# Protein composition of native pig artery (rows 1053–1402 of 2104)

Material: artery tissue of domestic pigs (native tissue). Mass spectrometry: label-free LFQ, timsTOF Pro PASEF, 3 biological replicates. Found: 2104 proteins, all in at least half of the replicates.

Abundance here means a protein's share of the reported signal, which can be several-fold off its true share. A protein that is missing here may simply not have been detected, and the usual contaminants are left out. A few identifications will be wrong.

Gene	Description	Share (ppm)
A0A5G2QGQ5	Acyl-CoA synthetase family member 2, mitochondrial isoform 2	96
GULP1	PID domain-containing protein	96
NSF	Vesicle-fusing ATPase	95
ARPC5	Actin-related protein 2/3 complex subunit 5	95
PDCD4	Programmed cell death protein 4	95
PRPS1	Pribosyltran_N domain-containing protein	95
PSMC4	26S proteasome AAA-ATPase subunit RPT3	95
SWAP70	PH domain-containing protein	95
PPP1R7	Uncharacterized protein	95
C1RL	Uncharacterized protein	95
UGGT2	Uncharacterized protein	94
IVD	Butyryl-CoA dehydrogenase	94
EIF2S1	Eukaryotic translation initiation factor 2 subunit 1	94
RPL38	60S ribosomal protein L38	94
LONP1	Lon protease homolog, mitochondrial	94
TRIM47	Uncharacterized protein	94
NUDT21	Cleavage and polyadenylation specificity factor subunit 5	93
LOC100738684	Malignant T-cell-amplified sequence	93
A0A4X1VPC9	182 kDa tankyrase-1-binding protein	93
GRHPR	Uncharacterized protein	93
A0A4X1U8Q8	COP9 signalosome complex subunit 1 isoform 3	92
ELAVL1	ELAV-like protein	92
MAN2C1	Alpha-mannosidase	92
STAT1	Signal transducer and activator of transcription 1	92
MRI1	Methylthioribose-1-phosphate isomerase	92
PTGR1	Prostaglandin reductase 1	92
HOGA1	4-hydroxy-2-oxoglutarate aldolase, mitochondrial	92
NUMA1	Uncharacterized protein	92
IQGAP2	Uncharacterized protein	91
AP3M1	AP-3 complex subunit mu-1	91
LOC102162486	LUC7 like 2, pre-mRNA splicing factor	91
UBA3	NEDD8-activating enzyme E1 catalytic subunit	91
VARS1	Valyl-tRNA synthetase	91
ALDH1L2	10-formyltetrahydrofolate dehydrogenase	91
SEPTIN6	Septin-type G domain-containing protein	91
TMEM109	Transmembrane protein 109	91
LARS1	Leucyl-tRNA synthetase	91
DYNC1LI1	Dynein light intermediate chain	90
SUSD2	Uncharacterized protein	90
PGP	Uncharacterized protein	90
REEP5	Receptor expression-enhancing protein	89
RAB22A	Uncharacterized protein	89
ITPR1	Uncharacterized protein	89
AP1M1	AP-1 complex subunit mu-1	89
EIF2S3	Protein-synthesizing GTPase	89
NEK7	Protein kinase domain-containing protein	89
EIF4A3	Eukaryotic initiation factor 4A-III	89
A0A5G2Q8S2	Peroxidase	89
MGST3	Microsomal glutathione S-transferase 3	89
NIBAN2	PH domain-containing protein	89
PDHA1	Pyruvate dehydrogenase E1 component subunit alpha, somatic form, mitochondrial	89
NDUFA4	Mitochondrial NDUFA4	88
ACADS	Short-chain-specific acyl-CoA dehydrogenase, mitochondrial	88
NDUFS8	Complex I-23kD	88
RHOG	Rho-related GTP-binding protein RhoG	88
HIBCH	3-hydroxyisobutyryl-CoA hydrolase, mitochondrial	88
SURF4	Surfeit locus protein 4	88
CDS2	Phosphatidate cytidylyltransferase	88
HSDL2	SCP2 domain-containing protein	88
ACOT9	Uncharacterized protein	87
atp1a1	Sodium/potassium-transporting ATPase subunit alpha	87
KLKB1	Uncharacterized protein	87
A0A4X1ULA3	HIT domain-containing protein	87
A0A480IQB5	Tensin-2	86
NPEPL1	CYTOSOL_AP domain-containing protein	86
LOC110262272	40S ribosomal protein S27	86
NUDT2	Bis(5'-nucleosyl)-tetraphosphatase [asymmetrical]	86
Eci1	Mitochondrial delta3,delta2-dienoyl-CoA isomerase	86
EFHD1	EF-hand domain-containing protein D1 isoform 1	86
RPL32	Large ribosomal subunit protein eL32	86
FKBP5	Peptidylprolyl isomerase	86
CASP3	Caspase-3	86
PTGES3	CS domain-containing protein	86
NDUFS3	Complex I-30kD	86
RPL10A	Ribosomal protein	85
TRIP6	Uncharacterized protein	85
RPL17-C18orf32	60S ribosomal protein L17	85
NRAS	GTPase NRas	84
TrxR1	Thioredoxin-disulfide reductase	84
PRKAB1	5-AMP-activated protein kinase subunit beta-1	84
A0A0B8RTW8	BAG domain-containing protein	84
LOC100156325	SERPIN domain-containing protein	84
MARS1	Methionine--tRNA ligase, cytoplasmic	84
GALNT2	Polypeptide N-acetylgalactosaminyltransferase	83
NDUFS2	Complex I-49kD	83
CUL3	CULLIN_2 domain-containing protein	83
MPC2	Mitochondrial pyruvate carrier	83
NCBP1	MIF4G domain-containing protein	82
CPXM2	F5/8 type C domain-containing protein	82
LIMS1	LIM and senescent cell antigen-like-containing domain protein	82
VTN	Vitronectin	82
RRBP1	Rib_recp_KP_reg domain-containing protein	82
FKBP4	Peptidylprolyl isomerase	82
CAVIN2	Uncharacterized protein	82
DHRS11	Dehydrogenase/reductase SDR family member 11	82
F12	Coagulation factor XII	81
A0A4X1U100	V-crk sarcoma virus CT10 oncogene-like protein isoform a	81
NUP93	Nuclear pore complex protein Nup93	81
FNTA	Farnesyltransferase, CAAX box, alpha	81
GAS6	Uncharacterized protein	81
QARS1	Glutaminyl-tRNA synthetase	81
DCTN4	Dynactin subunit 4	81
RPL13	Uncharacterized protein	80
A0A4X1UM87	C4b-binding protein alpha chain isoform X1	80
TXNL1	PITH domain-containing protein	80
GATM	Glycine amidinotransferase, mitochondrial	79
PPID	Uncharacterized protein	79
LOC102165015	Cytochrome P450	79
AGRN	Agrin	79
DECR1	Uncharacterized protein	79
UGGT1	UDP-glucose glycoprotein glucosyltransferase 1	79
RBBP4	Histone-binding protein RBBP4	79
TMX4	Thioredoxin domain-containing protein	79
DCN	Decorin	79
DAZAP1	Uncharacterized protein	79
SGCE	Epsilon-sarcoglycan	79
A0A481DAD0	SUN domain-containing protein 1 isoform c	79
SLC25A1	Uncharacterized protein	79
KPNA4	Importin subunit alpha	78
APMAP	Adipocyte plasma membrane-associated protein	78
SNX9	Sorting nexin	78
C5	Complement C5a anaphylatoxin	78
IDH3G	Isocitrate dehydrogenase	78
MAP2K3	Protein kinase domain-containing protein	77
ATP1B3	Sodium/potassium-transporting ATPase subunit beta	77
ARHGEF25	Rho guanine nucleotide exchange factor 25 isoform 1	77
PCCA	Propionyl-CoA carboxylase alpha chain, mitochondrial	77
m6p/igf2r	Mannose-6-phosphate/insulin-like growth factor II receptor	77
NBEAL1	Uncharacterized protein	77
SHMT2	Serine hydroxymethyltransferase	77
RBPMS	RRM domain-containing protein	76
FNTB	Protein farnesyltransferase subunit beta	76
MFAP5	Uncharacterized protein	76
ADRM1	RPN13_C domain-containing protein	76
ADPRS	Poly(ADP-ribose) glycohydrolase ARH3	75
UMPS	OMPdecase	75
FN3KRP	Protein-ribulosamine 3-kinase	75
PSMB2	Proteasome subunit beta	75
FLOT2	Flotillin	75
DDX6	RNA helicase	75
PRKAA1	5'-AMP-activated protein kinase catalytic subunit alpha-1	75
UCHL3	Ubiquitin carboxyl-terminal hydrolase isozyme L3	75
LMAN1	L-type lectin-like domain-containing protein	75
PRPS2	Ribose-phosphate diphosphokinase	74
UROD	Uroporphyrinogen decarboxylase	74
GYS1	Glycogen [starch] synthase	74
NCLN	Nicalin	74
RPL10	Large ribosomal subunit protein uL16	74
A0A4X1TDR1	Nuclear pore complex protein Nup214 isoform 2	74
PSPC1	Paraspeckle component 1	74
EIF4H	Eukaryotic translation initiation factor 4H	74
TXN	Thioredoxin	74
PNP	Purine nucleoside phosphorylase	73
INMT	Uncharacterized protein	73
GMPPB	Mannose-1-phosphate guanylyltransferase catalytic subunit beta	73
HUWE1	HECT-type E3 ubiquitin transferase	73
MASP2	Uncharacterized protein	73
CAMK1	Protein kinase domain-containing protein	73
SDR39U1	DUF1731 domain-containing protein	73
A0A4X1VMV0	ATP-dependent dihydroxyacetone kinase	73
FBXO6	Uncharacterized protein	72
LOC100738475	Core histone macro-H2A	72
MAT2B	Methionine adenosyltransferase 2 subunit beta	72
ERGIC1	Uncharacterized protein	72
HIBADH	3-hydroxyisobutyrate dehydrogenase, mitochondrial	72
IMPA1	Inositol monophosphatase 1	72
PURB	Transcriptional activator protein Pur-beta	72
RPS15A	40S ribosomal protein S15a	72
TRIM22	Uncharacterized protein	71
LOC100155195	GB1/RHD3-type G domain-containing protein	71
I3LCZ7	Dynamin GTPase	71
SSB	Lupus La protein	71
RPS14	40S ribosomal protein S14	71
TARDBP	TAR DNA-binding protein 43	71
TUBGCP3	Gamma-tubulin complex component	71
DNAJC10	DnaJ homolog subfamily C member 10	71
FIS1	Mitochondrial fission 1 protein	71
DCXR	L-xylulose reductase isoform 1	71
RPS5	Ribosomal_S7 domain-containing protein	71
SMS	PABS domain-containing protein	70
DHX15	RNA helicase	70
PICALM	ENTH domain-containing protein	70
SPCS3	Signal peptidase complex subunit 3	70
GSR	Glutathione-disulfide reductase	70
PPP1CC	Serine/threonine-protein phosphatase	70
LRRC17	Uncharacterized protein	70
COPZ2	Coatomer subunit zeta	69
UPF1	Uncharacterized protein	69
HAT1	Histone acetyltransferase type B catalytic subunit	69
GFM1	Elongation factor G, mitochondrial	69
FKBP9	Peptidylprolyl isomerase	68
RAB35	Uncharacterized protein	68
NXN	Nucleoredoxin	68
UBR4	UBR-type domain-containing protein	68
EIF3D	Eukaryotic translation initiation factor 3 subunit D	68
CTNNA1	Uncharacterized protein	68
LOC100127131	Tubulin alpha chain	68
SRPX	Uncharacterized protein	67
STAT5A	Signal transducer and activator of transcription	67
EXOC6B	Exocyst complex component	67
CNDP2	Cytosolic non-specific dipeptidase isoform X1	67
MAP2K2	Dual specificity mitogen-activated protein kinase kinase 2	67
GUCY1B1	Guanylate cyclase	67
A0A4X1VKZ6	Ras-related GTP-binding protein	67
NDUFA10	NADH dehydrogenase [ubiquinone] 1 alpha subcomplex subunit 10, mitochondrial	67
AP2S1	AP complex subunit sigma	67
TWF2	Uncharacterized protein	67
IARS2	Isoleucyl-tRNA synthetase	66
A0A287B8E9	Src substrate cortactin isoform a	66
JAB1	C-Jun activation domain binding protein-1	66
UFL1	E3 UFM1-protein ligase 1	66
ABCF1	ATP-binding cassette sub-family F member 1	66
UEVLD	UEV domain-containing protein	66
CNBP	CCHC-type zinc finger, nucleic acid binding protein	66
DIP2C	DMAP_binding domain-containing protein	66
SMOC1	Uncharacterized protein	66
CPB2	Peptidase_M14 domain-containing protein	66
G3BP1	Uncharacterized protein	66
CPT1A	Carnitine O-palmitoyltransferase	66
EMP3	Epithelial membrane protein 3	66
SMAD4	Mothers against decapentaplegic homolog 4	66
SACM1L	Phosphatidylinositide phosphatase SAC1 isoform 1	65
ATP5PD	ATP synthase subunit d, mitochondrial	65
AIMP2	Aminoacyl tRNA synthase complex-interacting multifunctional protein 2	65
EFTUD2	116 kDa U5 small nuclear ribonucleoprotein component	65
CSDE1	Uncharacterized protein	65
DAD1	Dolichyl-diphosphooligosaccharide--protein glycosyltransferase subunit DAD1	65
CTBP1	Uncharacterized protein	65
CDC42BPA	Non-specific serine/threonine protein kinase	65
TOP2B	DNA topoisomerase 2	65
IPO7	Importin N-terminal domain-containing protein	65
A0A480TU09	Protein NipSnap homolog 3A isoform 1	65
A0A5G2REL3	Cysteinyl-tRNA synthetase	64
TXNDC17	Thioredoxin domain-containing protein 17	64
NSFL1C	NSFL1 cofactor p47	64
SLC25A6	ADP/ATP translocase 3	64
GLIPR2	SCP domain-containing protein	64
TM9SF2	Transmembrane 9 superfamily member	64
NANS	N-acetylneuraminic acid synthase	64
FLOT1	Flotillin-1	64
RAB10	Uncharacterized protein	63
RPL28	60S ribosomal protein L28	63
SLC25A20	Mitochondrial carnitine/acylcarnitine carrier protein	62
PIN1	Peptidyl-prolyl cis-trans isomerase	62
AP1B1	AP complex subunit beta	62
NEBL	SH3 domain-containing protein	62
RBFOX2	RRM domain-containing protein	62
TSN	Component 3 of promoter of RISC	62
CYCS	Cytochrome c	62
A0A480Y5B4	Collagen alpha-1(XIV) chain isoform X2	62
XPO5	Importin N-terminal domain-containing protein	62
PZP	Uncharacterized protein	62
MCCC2	Uncharacterized protein	62
TMED2	GOLD domain-containing protein	62
SLA-1	MHC class I antigen	62
ITIH3	Uncharacterized protein	62
EIF5B	Eukaryotic translation initiation factor 5B	62
ARHGEF2	Rho guanine nucleotide exchange factor 2	62
SAMM50	POTRA domain-containing protein	62
LOC110258323	Protein S100	61
F1SJR7	Tubulin tyrosine ligase like 12	61
CMPK1	UMP-CMP kinase	61
VPS26C	Uncharacterized protein	61
SDCBP	Uncharacterized protein	61
HAPLN3	Uncharacterized protein	61
ACP1	Low molecular weight phosphotyrosine protein phosphatase	61
HSPA12A	Uncharacterized protein	60
KTN1	Kinectin isoform d	60
PSMA1	Proteasome subunit alpha type	60
KDSR	Uncharacterized protein	60
A0A4X1SKQ9	Ubiquitinyl hydrolase 1	60
RAB12	Uncharacterized protein	60
ADHFE1	Alcohol dehydrogenase iron-containing protein 1	60
DGKA	Diacylglycerol kinase alpha	60
ATP5MG	ATP synthase subunit	60
SH3GL1	BAR domain-containing protein	60
RPS11	40S ribosomal protein S11	59
LOC110261482	Histone H2A	59
FAM151B	Protein FAM151B	59
F13A1	Coagulation factor XIII A chain	59
MAGOH	Uncharacterized protein	59
IDH3B	Isocitrate dehydrogenase	59
SIRT2	Deacetylase sirtuin-type domain-containing protein	59
TNPO2	Importin N-terminal domain-containing protein	59
CTSZ	Cathepsin X	59
CTSB	Cathepsin B	59
MTMR9	Myotubularin phosphatase domain-containing protein	59
RPS17	Small ribosomal subunit protein eS17	59
HEBP1	Heme-binding protein 1	59
A0A5G2QYG2	Nucleoporin 58	59
IGHA	IgA heavy chian constant region	59
GAA	Glucosidase, alpha	59
DCPS	m7GpppX diphosphatase	59
PRMT5	Protein arginine N-methyltransferase 5	58
RPS6KA3	Ribosomal protein S6 kinase	58
LTBP3	Uncharacterized protein	58
F1RT62	Integrin alpha-3 preproprotein	58
UBQLN1	Uncharacterized protein	58
RPL21	Large ribosomal subunit protein eL21	58
MAT2A	S-adenosylmethionine synthase	58
COX4I1	Cytochrome c oxidase subunit 4 isoform 1, mitochondrial	58
EIF3K	Eukaryotic translation initiation factor 3 subunit K	58
SEC23IP	DDHD domain-containing protein	58
SRC	Tyrosine-protein kinase	58
ECM1	Uncharacterized protein	57
LOC100516295	H15 domain-containing protein	57
FTL	Ferritin light chain	57
PROC	Vitamin K-dependent protein C	57
SNF8	Vacuolar-sorting protein SNF8	57
THBS1	Thrombospondin-1	57
F1S0D4	Rab3 GTPase-activating protein catalytic subunit	57
ADI1	1,2-dihydroxy-3-keto-5-methylthiopentene dioxygenase	57
TECR	Very-long-chain enoyl-CoA reductase	57
TMX3	Thioredoxin domain-containing protein	57
WNT5B	Protein Wnt	57
NAP1L1	Uncharacterized protein	56
NFKB1	Nuclear factor NF-kappa-B p105 subunit	56
SSH3	Protein phosphatase Slingshot homolog 3	56
SYNPO	Uncharacterized protein	56
B0FMQ4	Beta-sarcoglycan	56
TERB1	NEDD8-activating enzyme E1 regulatory subunit	56
ADD3	Uncharacterized protein	56
PPP1R21	Uncharacterized protein	56
HEXA	Beta-hexosaminidase	56
A0A286ZZB2	Syntaxin-binding protein 1 isoform b	56
ABR	Active breakpoint cluster region-related protein	56
A0A480NBS2	Bifunctional epoxide hydrolase 2 isoform a	56
CARHSP1	CSD_1 domain-containing protein	56
ANTXR1	VWFA domain-containing protein	55
P3H1	Procollagen-proline 3-dioxygenase	55
CAD	Aspartate carbamoyltransferase	55
NPLOC4	Uncharacterized protein	55
CUL4A	CULLIN_2 domain-containing protein	55
ACAA1	Uncharacterized protein	55
VASP	WH1 domain-containing protein	55
PSMD4	26S proteasome non-ATPase regulatory subunit 4	55
BLVRA	Biliverdin reductase A	55
FBP1	Fructose-1,6-bisphosphatase 1	55
PTK2	Non-specific protein-tyrosine kinase	54
SLC44A2	Choline transporter-like protein 2	54
DDX19B	RNA helicase	54
C2	C3/C5 convertase	54
F1SP27	IkappaB kinase complex-associated protein	54
CNPY4	DUF3456 domain-containing protein	54
DAPK3	Protein kinase domain-containing protein	54
MTPN	Myotrophin	54
CARM1	Coactivator-associated arginine methyltransferase 1	53
EEA1	Early endosome antigen 1	53
USO1	General vesicular transport factor p115	53
C10H9orf64	Queuosine salvage protein	53